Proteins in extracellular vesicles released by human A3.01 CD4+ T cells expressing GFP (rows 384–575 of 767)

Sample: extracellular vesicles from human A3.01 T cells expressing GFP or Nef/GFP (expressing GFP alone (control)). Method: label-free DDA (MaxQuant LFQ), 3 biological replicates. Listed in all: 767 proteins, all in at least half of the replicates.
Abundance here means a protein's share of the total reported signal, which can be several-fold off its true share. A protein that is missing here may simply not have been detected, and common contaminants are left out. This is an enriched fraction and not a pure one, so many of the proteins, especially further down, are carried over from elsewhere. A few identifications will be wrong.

384. FLOT2 Flotillin-2 [Q14254]: 120 ppm, annotated in: cell membrane and membrane
385. AHCY Adenosylhomocysteinase [P23526]: 120 ppm, annotated in: cytoplasm and melanosome
386. STIP1 Stress-induced-phosphoprotein 1 [P31948]: 120 ppm, annotated in: cytoplasm and nucleus
387. XRCC6 X-ray repair cross-complementing protein 6 [P12956]: 120 ppm, annotated in: nucleus and chromosome
388. TRIM28 Transcription intermediary factor 1-beta [Q13263]: 120 ppm, annotated in: nucleus
389. CAPZA2 F-actin-capping protein subunit alpha-2 [Q5E997]: 110 ppm
390. PLXNA1 Plexin-A1 [Q9UIW2]: 110 ppm, annotated in: cell membrane
391. NIBAN2 Protein Niban 2 [Q96TA1]: 110 ppm, annotated in: cytoplasm and cytosol
392. PSMC6 26S proteasome regulatory subunit 10B [P62333]: 110 ppm, annotated in: cytoplasm and nucleus
393. DHX9 ATP-dependent RNA helicase A [Q08211]: 110 ppm, annotated in: nucleus and nucleoplasm
394. LIMS1/LIMS3 LIM and senescent cell antigen-like-containing domain protein 1 [P48059]: 110 ppm, annotated in: cell junction and focal adhesion
395. EFNB1 Ephrin-B1 [P98172]: 110 ppm, annotated in: cell membrane and membrane raft
396. ATP11C Phospholipid-transporting ATPase IG [Q8NB49]: 110 ppm, annotated in: cell membrane and endoplasmic reticulum
397. TNFAIP3 Tumor necrosis factor alpha-induced protein 3 [P21580]: 110 ppm, annotated in: cytoplasm and nucleus
398. HSPG2 Basement membrane-specific heparan sulfate proteoglycan core protein [P98160]: 110 ppm, annotated in: secreted and extracellular space
399. USP5 Ubiquitin carboxyl-terminal hydrolase 5 [P45974]: 100 ppm, annotated in: cytoplasm and stress granule
400. SND1 Staphylococcal nuclease domain-containing protein 1 [Q7KZF4]: 100 ppm, annotated in: cytoplasm and nucleus
401. SRSF11 Serine/arginine-rich splicing factor 11 [Q05519]: 100 ppm, annotated in: nucleus
402. RPL10A Large ribosomal subunit protein uL1 [Q5E9E6]: 100 ppm, annotated in: cytoplasm
403. CAP1 Adenylyl cyclase-associated protein 1 [Q01518]: 100 ppm, annotated in: cell membrane
404. UBASH3A Ubiquitin-associated and SH3 domain-containing protein A [P57075]: 100 ppm, annotated in: cytoplasm and nucleus
405. ITGB2 Integrin beta-2 [P05107]: 100 ppm, annotated in: cell membrane and membrane raft
406. IPO5 Importin-5 [O00410]: 100 ppm, annotated in: cytoplasm and nucleus
407. ACLY ATP-citrate synthase [P53396]: 99 ppm, annotated in: cytoplasm and cytosol
408. FERMT2 Fermitin family homolog 2 [Q96AC1]: 99 ppm, annotated in: cytoplasm and cell cortex
409. ABCE1 ATP-binding cassette sub-family E member 1 [P61221]: 98 ppm, annotated in: cytoplasm and mitochondrion
410. GARS1 Glycine--tRNA ligase [P41250]: 98 ppm, annotated in: cytoplasm and cell projection
411. MME Neprilysin [P08473]: 98 ppm, annotated in: cell membrane
412. IGF2R Cation-independent mannose-6-phosphate receptor [P11717]: 98 ppm, annotated in: Golgi and endosome membrane
413. FMNL1 Formin-like protein 1 [O95466]: 97 ppm, annotated in: cytoplasm and cell membrane
414. TBC1D10A TBC1 domain family member 10A [Q9BXI6]: 97 ppm, annotated in: cell projection and microvillus
415. ANXA11 Annexin A11 [P50995]: 97 ppm, annotated in: cytoplasm and melanosome
416. FMC1/LUC7L2/LUC7L Protein FMC1 homolog [Q96HJ9]: 96 ppm, annotated in: mitochondrion
417. CCNY Cyclin-Y [Q8ND76]: 96 ppm, annotated in: cell membrane and nucleus
418. YARS1 Tyrosine--tRNA ligase, cytoplasmic [P54577]: 96 ppm, annotated in: cytoplasm and nucleus
419. RBM39 RNA-binding protein 39 [Q14498]: 95 ppm, annotated in: nucleus
420. EDIL3 EGF-like repeat and discoidin I-like domain-containing protein 3 [O43854]: 95 ppm, annotated in: secreted
421. RAB21 Ras-related protein Rab-21 [Q17R06]: 95 ppm, seen in 2 of 3, annotated in: endoplasmic reticulum and Golgi
422. WARS1 Tryptophan--tRNA ligase, cytoplasmic [P23381]: 94 ppm, annotated in: cytoplasm
423. RASA1 Ras GTPase-activating protein 1 [P20936]: 94 ppm, annotated in: cytoplasm
424. PSMD3 26S proteasome non-ATPase regulatory subunit 3 [O43242]: 94 ppm
425. CCT6A T-complex protein 1 subunit zeta [P40227]: 93 ppm, annotated in: cytoplasm
426. PSMC4 26S proteasome regulatory subunit 6B [Q3T030]: 93 ppm, annotated in: cytoplasm and nucleus
427. RHOF Rho-related GTP-binding protein RhoF [Q9HBH0]: 93 ppm, annotated in: cell membrane and cytoplasm
428. CIB1 Calcium and integrin-binding protein 1 [Q99828]: 92 ppm, annotated in: membrane and cell membrane
429. HSPA4 Heat shock 70 kDa protein 4 [P34932]: 92 ppm, annotated in: cytoplasm
430. SCAMP3 Secretory carrier-associated membrane protein 3 [O14828]: 92 ppm, annotated in: membrane
431. ELMO1 Engulfment and cell motility protein 1 [Q92556]: 92 ppm, annotated in: cytoplasm and cell membrane
432. RPS7 Small ribosomal subunit protein eS7 [A6H769]: 92 ppm, annotated in: cytoplasm and cytoskeleton
433. C12orf57 Protein C10 [Q99622]: 92 ppm, annotated in: cytoplasm
434. RPLP0 Large ribosomal subunit protein uL10 [Q95140]: 91 ppm, annotated in: nucleus and cytoplasm
435. PRKAR1A cAMP-dependent protein kinase type I-alpha regulatory subunit [P00514]: 91 ppm, annotated in: cell membrane
436. ABI3 ABI gene family member 3 [Q9P2A4]: 91 ppm, annotated in: cytoplasm
437. SNRPB/SNRPN Small nuclear ribonucleoprotein-associated protein B' [Q58DW4]: 91 ppm, annotated in: cytoplasm and cytosol
438. UBE2D3/UBE2D2 Ubiquitin-conjugating enzyme E2 D3 [Q3ZCF7]: 90 ppm, annotated in: cell membrane and endosome membrane
439. RPS5 Small ribosomal subunit protein uS7 [Q5E988]: 89 ppm, annotated in: cytoplasm and nucleus
440. FSCN1 Fascin [Q16658]: 89 ppm, annotated in: cytoplasm and cytosol
441. GRB2 Growth factor receptor-bound protein 2 [P62993]: 88 ppm, annotated in: nucleus and cytoplasm
442. RPL28 Large ribosomal subunit protein eL28 [Q3T0L7]: 87 ppm, annotated in: cytoplasm
443. IQGAP2 Ras GTPase-activating-like protein IQGAP2 [Q13576]: 87 ppm
444. MATR3 Matrin-3 [P43243]: 86 ppm, annotated in: nucleus
445. PNP Purine nucleoside phosphorylase [P00491]: 86 ppm, annotated in: cytoplasm
446. UBE2L3 Ubiquitin-conjugating enzyme E2 L3 [Q3MHP1]: 86 ppm, annotated in: nucleus and cytoplasm
447. VAT1 Synaptic vesicle membrane protein VAT-1 homolog [Q99536]: 85 ppm, annotated in: cytoplasm and mitochondrion
448. RPLP2 Large ribosomal subunit protein P2 [P42899]: 85 ppm
449. RPL22 Large ribosomal subunit protein eL22 [P35268]: 84 ppm, annotated in: cytoplasm
450. PI4KA Phosphatidylinositol 4-kinase alpha [P42356]: 84 ppm, annotated in: cytoplasm and cell membrane
451. CD63 CD63 antigen [P08962]: 84 ppm, seen in 2 of 3, annotated in: cell membrane and lysosome
452. CAB39 Calcium-binding protein 39 [Q29RI6]: 83 ppm, annotated in: cytoplasm
453. ESD S-formylglutathione hydrolase [P10768]: 83 ppm, annotated in: cytoplasm and cytoplasmic vesicle
454. EHD3 EH domain-containing protein 3 [Q9NZN3]: 82 ppm, annotated in: recycling endosome membrane and cell membrane
455. TSPAN9 Tetraspanin-9 [O75954]: 82 ppm, annotated in: membrane
456. PFKP ATP-dependent 6-phosphofructokinase, platelet type [Q01813]: 81 ppm, annotated in: cytoplasm
457. LYN Tyrosine-protein kinase Lyn [P07948]: 81 ppm, annotated in: cell membrane and nucleus
458. PEF1 Peflin [Q9UBV8]: 81 ppm, annotated in: cytoplasm and endoplasmic reticulum
459. ZAP70 Tyrosine-protein kinase ZAP-70 [P43403]: 81 ppm, annotated in: cytoplasm and cell membrane
460. NHERF2 Na(+)/H(+) exchange regulatory cofactor NHE-RF2 [Q15599]: 81 ppm, annotated in: endomembrane system and nucleus
461. NOP56 Nucleolar protein 56 [O00567]: 81 ppm, annotated in: nucleus and nucleolus
462. ARF5 ADP-ribosylation factor 5 [P84085]: 80 ppm, annotated in: Golgi and cytoplasm
463. MYO1C Unconventional myosin-Ic [O00159]: 80 ppm, annotated in: cytoplasm and nucleus
464. NOTCH2 Neurogenic locus notch homolog protein 2 [Q04721]: 79 ppm, annotated in: cell membrane and nucleus
465. AP2A2 AP-2 complex subunit alpha-2 [Q0VCK5]: 79 ppm, annotated in: cell membrane and membrane
466. PSMD12 26S proteasome non-ATPase regulatory subunit 12 [Q2KJ25]: 78 ppm
467. CDK2 Cyclin-dependent kinase 2 [Q5E9Y0]: 78 ppm, annotated in: cytoplasm and cytoskeleton
468. NPTN Neuroplastin [Q9Y639]: 75 ppm, annotated in: cell membrane and postsynaptic density
469. CYFIP1 Cytoplasmic FMR1-interacting protein 1 [Q7L576]: 74 ppm, annotated in: cytoplasm and perinuclear region
470. PARD3 Partitioning defective 3 homolog [Q8TEW0]: 74 ppm, annotated in: cytoplasm and endomembrane system
471. SCAMP4 Secretory carrier-associated membrane protein 4 [Q969E2]: 73 ppm, annotated in: membrane
472. DLG1 Disks large homolog 1 [Q12959]: 72 ppm, annotated in: cell membrane and basolateral cell membrane
473. SEPTIN7 Septin-7 [Q6Q137]: 72 ppm, annotated in: cytoplasm and chromosome
474. PRDX5 Peroxiredoxin-5, mitochondrial [P30044]: 72 ppm, annotated in: mitochondrion and cytoplasm
475. CAPNS1 Calpain small subunit 1 [P04632]: 71 ppm, annotated in: cytoplasm and cell membrane
476. SNRNP200 U5 small nuclear ribonucleoprotein 200 kDa helicase [O75643]: 70 ppm, annotated in: nucleus
477. PSMD14 26S proteasome non-ATPase regulatory subunit 14 [O00487]: 69 ppm
478. SCAMP1 Secretory carrier-associated membrane protein 1 [O15126]: 69 ppm, annotated in: Golgi and recycling endosome membrane
479. MOB1B/MOB1A MOB kinase activator 1B [Q7L9L4]: 69 ppm, annotated in: cytoplasm and nucleus
480. CADPS2 Calcium-dependent secretion activator 2 [Q86UW7]: 68 ppm, annotated in: cytoplasmic vesicle membrane and synapse
481. FHL1 Four and a half LIM domains protein 1 [Q13642]: 68 ppm, annotated in: cytoplasm and nucleus
482. DDAH1 N(G),N(G)-dimethylarginine dimethylaminohydrolase 1 [O94760]: 68 ppm
483. GMFG Glia maturation factor gamma [O60234]: 68 ppm
484. SFPQ Splicing factor, proline- and glutamine-rich [P23246]: 68 ppm, annotated in: nucleus and cytoplasm
485. TNFAIP8 Tumor necrosis factor alpha-induced protein 8 [O95379]: 67 ppm, annotated in: cytoplasm
486. AIMP1 Aminoacyl tRNA synthase complex-interacting multifunctional protein 1 [Q12904]: 67 ppm, annotated in: nucleus and cytoplasm
487. NARS1 Asparagine--tRNA ligase, cytoplasmic [O43776]: 67 ppm, annotated in: cytoplasm
488. KIDINS220 Kinase D-interacting substrate of 220 kDa [Q9ULH0]: 67 ppm, annotated in: membrane and late endosome
489. RPL12 Large ribosomal subunit protein uL11 [P61284]: 67 ppm, annotated in: cytoplasm
490. ERBIN Erbin [Q96RT1]: 67 ppm, annotated in: cell junction and hemidesmosome
491. PSMC2 26S proteasome regulatory subunit 7 [Q5E9F9]: 66 ppm, annotated in: cytoplasm and nucleus
492. FMNL2 Formin-like protein 2 [Q96PY5]: 66 ppm, annotated in: cytoplasm
493. TAOK3 Serine/threonine-protein kinase TAO3 [Q9H2K8]: 66 ppm, annotated in: cytoplasm and cell membrane
494. XRCC5 X-ray repair cross-complementing protein 5 [P13010]: 66 ppm, annotated in: nucleus and nucleolus
495. NONO Non-POU domain-containing octamer-binding protein [Q15233]: 65 ppm, seen in 2 of 3, annotated in: nucleus and nucleolus
496. SMPDL3B Acid sphingomyelinase-like phosphodiesterase 3b [Q92485]: 65 ppm, annotated in: secreted and cell membrane
497. GNG11 Guanine nucleotide-binding protein G(I)/G(S)/G(O) subunit gamma-11 [Q5E9F0]: 65 ppm, annotated in: cell membrane
498. LAMP2 Lysosome-associated membrane glycoprotein 2 [P13473]: 64 ppm, annotated in: lysosome and endosome membrane
499. THOC2 THO complex subunit 2 [Q8NI27]: 64 ppm, annotated in: nucleus and cytoplasm
500. CD38 ADP-ribosyl cyclase/cyclic ADP-ribose hydrolase 1 [P28907]: 64 ppm, annotated in: cell surface and membrane
501. RPL32 Large ribosomal subunit protein eL32 [Q3SZQ6]: 63 ppm, annotated in: cytoplasm
502. ANXA7 Annexin A7 [P20073]: 63 ppm
503. UTRN Utrophin [P46939]: 63 ppm, annotated in: postsynaptic cell membrane and cytoplasm
504. DDX21 Nucleolar RNA helicase 2 [Q9NR30]: 62 ppm, annotated in: nucleus and nucleolus
505. TCP1 T-complex protein 1 subunit alpha [P17987]: 62 ppm, annotated in: cytoplasm and cytosol
506. DDX17 Probable ATP-dependent RNA helicase DDX17 [Q92841]: 62 ppm, annotated in: nucleus and nucleolus
507. LARS1 Leucine--tRNA ligase, cytoplasmic [Q9P2J5]: 62 ppm, annotated in: cytoplasm
508. IL2RG Cytokine receptor common subunit gamma [P31785]: 62 ppm, annotated in: cell membrane and cell surface
509. PAG1 Phosphoprotein associated with glycosphingolipid-enriched microdomains 1 [Q9NWQ8]: 62 ppm, annotated in: cell membrane
510. RPL5 Large ribosomal subunit protein uL18 [Q58DW5]: 61 ppm, annotated in: cytoplasm and nucleus
511. EFTUD2 116 kDa U5 small nuclear ribonucleoprotein component [A4FUD3]: 61 ppm, annotated in: nucleus
512. EEF1E1 Eukaryotic translation elongation factor 1 epsilon-1 [O43324]: 61 ppm, annotated in: cytoplasm and cytosol
513. LAMP1 Lysosome-associated membrane glycoprotein 1 [P11279]: 61 ppm, annotated in: lysosome and endosome membrane
514. EPB41L5 Band 4.1-like protein 5 [Q58CU2]: 60 ppm, annotated in: cytoplasm and cell junction
515. TSPAN4 Tetraspanin-4 [O14817]: 60 ppm, seen in 2 of 3, annotated in: cell membrane
516. IMPDH2 Inosine-5'-monophosphate dehydrogenase 2 [Q3SWY3]: 60 ppm, annotated in: cytoplasm and nucleus
517. EIF5 Eukaryotic translation initiation factor 5 [P55010]: 60 ppm, annotated in: cytoplasm
518. KIF5B Kinesin-1 heavy chain [P33176]: 60 ppm, annotated in: cytoplasm and cytoskeleton
519. PARP1 Poly [ADP-ribose] polymerase 1 [P09874]: 60 ppm, annotated in: chromosome and nucleus
520. PSMD2 26S proteasome non-ATPase regulatory subunit 2 [P56701]: 59 ppm
521. RPL30 Large ribosomal subunit protein eL30 [Q3T0D5]: 59 ppm, annotated in: cytoplasm
522. U2AF1L4/U2AF1 Splicing factor U2AF 26 kDa subunit [Q3T127]: 59 ppm, annotated in: nucleus and cytoplasm
523. TRA2B Transformer-2 protein homolog beta [Q3ZBT6]: 58 ppm, seen in 2 of 3, annotated in: nucleus
524. CCT7 T-complex protein 1 subunit eta [Q2NKZ1]: 58 ppm, annotated in: cytoplasm
525. UBE2N Ubiquitin-conjugating enzyme E2 N [Q0P5K3]: 58 ppm
526. MITD1 MIT domain-containing protein 1 [Q8WV92]: 57 ppm, seen in 2 of 3, annotated in: late endosome membrane and midbody
527. MBLAC2 Acyl-coenzyme A thioesterase MBLAC2 [A5PJT0]: 57 ppm, annotated in: endoplasmic reticulum and cell membrane
528. NME2/NME1/NME2P1 Nucleoside diphosphate kinase B [P22392]: 57 ppm, annotated in: cytoplasm and cell projection
529. AP2M1 AP-2 complex subunit mu [Q3ZC13]: 56 ppm, annotated in: cell membrane and membrane
530. STXBP2 Syntaxin-binding protein 2 [Q15833]: 56 ppm
531. SARS1 Serine--tRNA ligase, cytoplasmic [P49591]: 56 ppm, annotated in: cytoplasm and nucleus
532. PSMC5 26S proteasome regulatory subunit 8 [P62194]: 56 ppm, annotated in: cytoplasm and nucleus
533. MCM4 DNA replication licensing factor MCM4 [P33991]: 55 ppm, annotated in: nucleus and chromosome
534. RAP2A Ras-related protein Rap-2a [P10114]: 55 ppm, annotated in: midbody and cell projection
535. ARPC1B Actin-related protein 2/3 complex subunit 1B [O15143]: 54 ppm, annotated in: cytoplasm and cytoskeleton
536. IPO4 Importin-4 [Q8TEX9]: 53 ppm, annotated in: cytoplasm and nucleus
537. RAB5B Ras-related protein Rab-5B [P61020]: 53 ppm, annotated in: cell membrane and early endosome membrane
538. PAFAH1B3 Platelet-activating factor acetylhydrolase IB subunit alpha1 [Q15102]: 53 ppm, annotated in: cytoplasm
539. SNRNP70 U1 small nuclear ribonucleoprotein 70 kDa [P08621]: 52 ppm, annotated in: nucleus and nucleoplasm
540. RPS10 Small ribosomal subunit protein eS10 [Q3T0F4]: 52 ppm, annotated in: cytoplasm and nucleus
541. SORT1 Sortilin [Q99523]: 52 ppm, annotated in: Golgi and endosome membrane
542. NRXN3 Neurexin-3 [Q9Y4C0]: 51 ppm, annotated in: presynaptic cell membrane
543. HLA-C HLA class I histocompatibility antigen, C alpha chain [P10321]: 51 ppm, annotated in: cell membrane and endoplasmic reticulum
544. AP2B1 AP-2 complex subunit beta [P63009]: 51 ppm, annotated in: cell membrane and membrane
545. PRPS1 Ribose-phosphate pyrophosphokinase 1 [Q2HJ58]: 51 ppm
546. PSMD7 26S proteasome non-ATPase regulatory subunit 7 [Q3ZBD0]: 50 ppm
547. MCM7 DNA replication licensing factor MCM7 [Q3ZBH9]: 50 ppm, annotated in: nucleus and chromosome
548. EIF4G1 Eukaryotic translation initiation factor 4 gamma 1 [Q04637]: 49 ppm, annotated in: cytoplasm and nucleus
549. CNN2 Calponin-2 [Q99439]: 48 ppm
550. TRA2A Transformer-2 protein homolog alpha [Q13595]: 48 ppm, seen in 2 of 3, annotated in: nucleus
551. PTP4A2 Protein tyrosine phosphatase type IVA 2 [Q12974]: 48 ppm, annotated in: cell membrane and early endosome
552. RP2 Protein XRP2 [O75695]: 48 ppm, seen in 2 of 3, annotated in: cell membrane and cell projection
553. CTNNB1 Catenin beta-1 [Q0VCX4]: 48 ppm, annotated in: cytoplasm and nucleus
554. IST1 IST1 homolog [P53990]: 47 ppm, annotated in: cytoplasmic vesicle and cytoplasm
555. DDX39A ATP-dependent RNA helicase DDX39A [O00148]: 47 ppm, annotated in: nucleus and cytoplasm
556. VANGL1 Vang-like protein 1 [Q8TAA9]: 47 ppm, annotated in: cell membrane
557. NUDC Nuclear migration protein nudC [Q17QG2]: 46 ppm, annotated in: cytoplasm and cytoskeleton
558. TOR3A Torsin-3A [Q9H497]: 46 ppm, seen in 2 of 3, annotated in: cytoplasm and endoplasmic reticulum
559. CLTB Clathrin light chain B [P04975]: 46 ppm, annotated in: cytoplasmic vesicle membrane and membrane
560. PABPC4 Polyadenylate-binding protein 4 [Q13310]: 46 ppm, seen in 2 of 3, annotated in: cytoplasm
561. SRP9 Signal recognition particle 9 kDa protein [P49458]: 44 ppm, annotated in: cytoplasm
562. PTPRA Receptor-type tyrosine-protein phosphatase alpha [P18433]: 44 ppm, annotated in: cell membrane and cell junction
563. TMED10 Transmembrane emp24 domain-containing protein 10 [Q5E971]: 44 ppm, annotated in: endoplasmic reticulum and Golgi
564. RPS12 Small ribosomal subunit protein eS12 [Q76I81]: 44 ppm, annotated in: nucleus and nucleolus
565. MPP1 55 kDa erythrocyte membrane protein [Q00013]: 44 ppm, annotated in: cell membrane and cell projection
566. LRRC1 Leucine-rich repeat-containing protein 1 [Q9BTT6]: 44 ppm, annotated in: cytoplasm and membrane
567. PSMC1 26S proteasome regulatory subunit 4 [P62191]: 44 ppm, annotated in: cytoplasm and nucleus
568. RPS9 Small ribosomal subunit protein uS4 [A6QLG5]: 43 ppm, annotated in: cytoplasm and nucleus
569. GALNT2 Polypeptide N-acetylgalactosaminyltransferase 2 [Q10471]: 43 ppm, annotated in: Golgi and secreted
570. DIP2A Disco-interacting protein 2 homolog A [Q14689]: 43 ppm, annotated in: cell membrane and mitochondrion
571. GLG1 Golgi apparatus protein 1 [Q92896]: 42 ppm, annotated in: Golgi and cytoplasm
572. TARDBP TAR DNA-binding protein 43 [Q13148]: 42 ppm, seen in 2 of 3, annotated in: nucleus and cytoplasm
573. NAP1L4 Nucleosome assembly protein 1-like 4 [Q99733]: 42 ppm, annotated in: nucleus and cytoplasm
574. GTF2I General transcription factor II-I [A7MB80]: 42 ppm, annotated in: cytoplasm and nucleus
575. SF3B1 Splicing factor 3B subunit 1 [O75533]: 41 ppm, annotated in: nucleus